Title: Clostridioides difficile CD630_17930 (Oxidoreductase)

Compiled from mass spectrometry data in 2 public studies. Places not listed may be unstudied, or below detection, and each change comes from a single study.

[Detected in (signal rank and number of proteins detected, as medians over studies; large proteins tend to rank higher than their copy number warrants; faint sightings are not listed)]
cultured cells	rank 400 of 1500 (2 studies, 69 to 730)
cultured cells (Clostridioides difficile with Agathobacter rectalis)	rank 1100 of 1700 (1 study)

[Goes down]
co-culture with Agathobacter rectalis vs mono-culture, in Clostridioides difficile 630 grown anaerobically in mGAM medium: 2x (n=4)